**YBP1 – YAP1-binding protein 1 in Saccharomyces cerevisiae**

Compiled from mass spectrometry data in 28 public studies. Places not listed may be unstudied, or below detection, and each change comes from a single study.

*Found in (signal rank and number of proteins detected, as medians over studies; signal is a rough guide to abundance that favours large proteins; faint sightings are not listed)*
* cultured cells: rank 1900 of 3800 (26 studies, middle half 1600 to 2100)

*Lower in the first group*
* Saccharomyces cerevisiae BY4741 cells grown in YPD; tif51A-3 eIF5A mutant vs wild-type, both at 25°C: 1.7× (n=3)

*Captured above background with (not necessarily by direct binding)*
* pull-downs with peptide-coupled SulfoLink beads from cytosolic fractions of Saccharomyces cerevisiae grown on glycerol medium; Tom6 wild-type trap-peptide pull-down vs cysteine-blocked control beads: 11× (n=3)
* pull-downs with peptide-coupled SulfoLink beads from cytosolic fractions of Saccharomyces cerevisiae grown on glycerol medium; Tom6 Pfa trap-peptide pull-down vs cysteine-blocked control beads: 18× (n=3)

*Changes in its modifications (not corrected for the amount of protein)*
* S552 phosphorylation (P38315): Saccharomyces cerevisiae cells grown in SD medium; 8 days of starvation vs exponential growth, both untreated: 3.6× higher (n=3)
* S552 phosphorylation (P38315): Saccharomyces cerevisiae cells grown in SD medium; heat shock vs exponential growth, both untreated: 3.5× higher (n=3)